Title: Gstt2, Glutathione S-transferase theta-2, Rattus norvegicus [P30713]

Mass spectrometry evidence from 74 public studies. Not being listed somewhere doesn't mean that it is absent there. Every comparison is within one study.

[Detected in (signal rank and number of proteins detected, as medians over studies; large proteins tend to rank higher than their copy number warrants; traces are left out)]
C6 cells | #37 of 1300 (1 study)
primary hepatocytes | #220 of 2200 (1 study)
cerebellum molecular layer | #380 of 5100 (1 study)
liver | #330 of 2800 (13 studies, middle half 180 to 400)
ovary | #310 of 2400 (1 study)
kidney | #420 of 4000 (6 studies, 100 to 1200)
cerebellar white matter | #480 of 4900 (1 study)
lung | #560 of 5100 (3 studies, 240 to 1800)
cochlea | #430 of 2000 (1 study)
right ventricle | #690 of 5300 (1 study)
kidney tubules | #790 of 5900 (1 study)
urine | #470 of 1900 (1 study)
left ventricle | #800 of 5400 (1 study)
spleen | #590 of 2600 (1 study)
left atrium | #920 of 5600 (1 study)
trigeminal ganglion | #850 of 4800 (1 study)
glomerulus | #990 of 6200 (1 study)
prostate | #840 of 3900 (1 study)
bronchoalveolar lavage fluid | #480 of 1100 (1 study)
right atrium | #1100 of 5700 (1 study)
PC12 cells | #830 of 2900 (2 studies, 480 to 1200)
skeletal muscle | #660 of 1700 (1 study)
testis | #880 of 3000 (4 studies, 230 to 3200)
retina | #430 of 690 (1 study)
heart | #1100 of 4100 (10 studies, middle half 900 to 1200)
neurointermediate lobe of pituitary | #1400 of 7400 (2 studies, 1100 to 1800)
colon | #850 of 1800 (1 study)
cardiomyocytes | #790 of 1500 (1 study)
heart left ventricle | #1300 of 3300 (4 studies, 950 to 1700)
spinal cord | #1700 of 5500 (4 studies, 1000 to 2400)
brain | #1300 of 3100 (8 studies, middle half 1100 to 1500)
heart ventricle | #1200 of 2100 (1 study)
INS-1E cells | #2600 of 10000 (1 study)
lateral septum | #1600 of 3800 (1 study)
neocortex | #1600 of 3300 (1 study)
frontal cortex | #2100 of 5800 (2 studies, 1500 to 2800)
bone marrow mesenchymal stromal cells | #2400 of 7300 (1 study)
hippocampus | #2100 of 4600 (6 studies, 730 to 2700)
Sertoli cells | #2100 of 4400 (1 study)
cultured neuronal cells | #2500 of 6300 (1 study)
cardiomyocyte-neuron co-culture | #1600 of 2500 (1 study)
thymus | #2100 of 3800 (1 study)
oligodendrocyte precursor cells | #2000 of 3400 (1 study)
medial amygdala | #2400 of 4500 (1 study)
submandibular gland | #2500 of 4700 (1 study)
spermatids | #2900 of 4200 (1 study)
NR8383 cells | #3700 of 6000 (1 study)

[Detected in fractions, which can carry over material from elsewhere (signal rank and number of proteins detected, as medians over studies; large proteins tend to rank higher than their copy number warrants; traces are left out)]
juxtamedullary renal cortex, depleted of abundant proteins | #130 of 1500 (1 study)
outer renal cortex, depleted of abundant proteins | #150 of 1500 (1 study)
primary hepatocytes, culture medium | #170 of 720 (1 study)
liver, microsomes | #980 of 5400 (1 study)
INS-1E cells, cytoplasm | #1300 of 6800 (1 study)

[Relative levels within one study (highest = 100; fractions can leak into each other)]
right ventricle 100, left ventricle 80, left atrium 63, right atrium 43
liver 100, kidney 58, lung 22, testis 18, down to skeletal muscle 6
kidney 100, lung 46, testis 21
liver 100, kidney 66, brain 35, testis 30
fractions of INS-1E cells: cytoplasm 100, whole 39, nucleus 1, membranes 1

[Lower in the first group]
bile acid diet (1% w/w, 10 days) vs control diet [colonic epithelial cells isolated from male Wistar Munich rats]: 1.3x (n=5)

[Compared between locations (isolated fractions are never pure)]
brain vs liver [Rattus norvegicus]: 2.8x lower (n=3)
cytoplasm vs total lysate [Rattus norvegicus INS-1E cells]: 2x higher (n=3)
membrane fraction vs total lysate [Rattus norvegicus INS-1E cells]: 41x lower (n=3)
nucleus vs total lysate [Rattus norvegicus INS-1E cells]: 34x lower (n=3)
kidney vs lung [Rattus norvegicus]: 2.8x higher (n=8, technical repeats)
liver vs brain [Rattus norvegicus]: 12x higher (n=8, technical repeats)
lung vs kidney [Rattus norvegicus]: 2.3x lower (n=4)
skeletal muscle vs liver, both fresh frozen [Rattus norvegicus]: 18x lower (n=4)
right atrium vs right ventricle [heart tissue of rats]: 2.3x lower (n=3)
testis vs liver, both fresh frozen [Rattus norvegicus]: 2.4x lower (n=4)
testis vs kidney [Rattus norvegicus]: 4.7x lower (n=4)
testis vs liver [Rattus norvegicus]: 3x lower (n=3)